== Polar metabolites of a mouse hind-limb soft tissue sarcoma model (HILIC positive mode) ==

Soft tissue sarcomas were induced in the gastrocnemius by local 4-hydroxytamoxifen injection in mice carrying Pax7-CreER, floxed p53 and Cre-activatable Nras G12D. This deletes p53 and activates oncogenic Nras in muscle satellite cells and their progeny. Tumours were harvested after a 6 h fast. Polar metabolites were extracted in cold 80% methanol and analysed by hydrophilic interaction LC-MS in positive ion mode.

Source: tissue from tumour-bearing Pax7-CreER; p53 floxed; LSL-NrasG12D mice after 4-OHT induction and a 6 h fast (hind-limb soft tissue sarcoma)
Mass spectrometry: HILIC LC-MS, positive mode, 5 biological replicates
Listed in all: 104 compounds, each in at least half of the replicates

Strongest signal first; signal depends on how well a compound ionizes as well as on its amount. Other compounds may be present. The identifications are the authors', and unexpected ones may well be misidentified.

rank	molecule	detected in
1	Creatine	5/5
2	Choline	5/5
3	CAR 2:0	5/5
4	Nicotinamide	5/5
5	Carnitine	5/5
6	Glutamine	5/5
7	Glycerophosphocholine	5/5
8	Betaine	5/5
9	Creatinine	5/5
10	Proline or N-Acetyl-3-aminopropanal	5/5
11	Phosphocholine	5/5
12	Glutathione	5/5
13	Phenylalanine	5/5
14	Alanine	5/5
15	N6,N6,N6-Trimethyllysine	5/5
16	Histidine	5/5
17	CAR 18:1	5/5
18	CAR 4:0	5/5
19	CAR 16:0	5/5
20	CAR 4:0;OH	5/5
21	CAR 18:2	5/5
22	Acetylcholine or gamma-Butyrobetaine	5/5
23	Citrulline	5/5
24	Methionine	5/5
25	Threonine	5/5
26	CAR 3:0	5/5
27	Serine	5/5
28	1-Methylnicotinamide	5/5
29	CAR 16:1	5/5
30	Tyrosine	5/5
31	Ureidopropionic acid or Glycylglycine	5/5
32	Asparagine	5/5
33	Glycine	5/5
34	CAR 18:0	5/5
35	CAR 14:0	5/5
36	Spermidine dialdehyde	5/5
37	Trimethylamine N-oxide	5/5
38	Adenosine	5/5
39	NAD+	5/5
40	Cytosine	5/5
41	CAR 12:0	5/5
42	3-Hydroxyisovalerylcarnitine	5/5
43	CAR 8:0	5/5
44	Adenine	5/5
45	CAR 10:0	5/5
46	Succinylcarnitine	5/5
47	Glutathione disulfide	5/5
48	S-Adenosylmethionine	5/5
49	Dimethylglycine	5/5
50	Ornithine	5/5
51	CAR 16:0;OH	5/5
52	CAR 18:3	5/5
53	5-Guanidino-2-oxopentanoic acid	5/5
54	Sphingosine or 3-Ketosphinganine	5/5
55	Benzoic acid	5/5
56	Coenzyme A	5/5
57	CDP-choline	5/5
58	Cysteinylglycine	5/5
59	5'-Methylthioadenosine	5/5
60	Mevalonic acid	5/5
61	Thymine or Imidazoleacetic acid	5/5
62	Urocanic acid	5/5
63	CAR 5:1	5/5
64	CAR 10:1	5/5
65	CAR 17:0	5/5
66	N2-Acetylornithine	5/5
67	3-Hydroxy-N6,N6,N6-trimethyllysine	5/5
68	Methylimidazoleacetic acid	5/5
69	CDP-ethanolamine	5/5
70	CAR 8:1	5/5
71	Glucosamine	5/5
72	N-Glycolylneuraminic acid	5/5
73	Biotin	5/5
74	Glycylproline or Prolylglycine	5/5
75	CAR 15:0	5/5
76	Cysteine	5/5
77	S-Adenosylhomocysteine	5/5
78	Kynurenine	5/5
79	Methionine sulfoxide	5/5
80	CAR 14:1	5/5
81	4-Imidazolone-5-propanoic acid	5/5
82	CAR 16:1;OH	5/5
83	2'-Deoxycytidine	5/5
84	N-Acetylneuraminic acid	5/5
85	Salsolinol or N,N-Dimethyldopaminequinone	5/5
86	Cystathionine	5/5
87	Bilirubin	5/5
88	N-Ribosylnicotinamide	5/5
89	Guanine	5/5
90	D-Alanyl-D-alanine	5/5
91	5-Hydroxyindoleacetic acid	5/5
92	CMP-N-acetylneuraminic acid	5/5
93	Riboflavin	5/5
94	FAD	5/5
95	Phosphodimethylethanolamine	5/5
96	Alanylleucine	5/5
97	Phenylacetaldehyde	5/5
98	Man-beta1-4-GlcNAc	5/5
99	Methyl indole-3-acetate	5/5
100	2-Deoxyribose	4/5
101	Glutarylcarnitine	5/5
102	Xanthosine	3/5
103	5-Aminoimidazole ribotide	3/5
104	Acetyl adenylate	3/5

Creatine still tops the list, which fits tumours that arise within muscle and may contain entrapped muscle fibres. Choline, glycerophosphocholine and phosphocholine rank high, consistent with active phospholipid turnover in proliferating tissue. Acetylcarnitine and free carnitine remain prominent.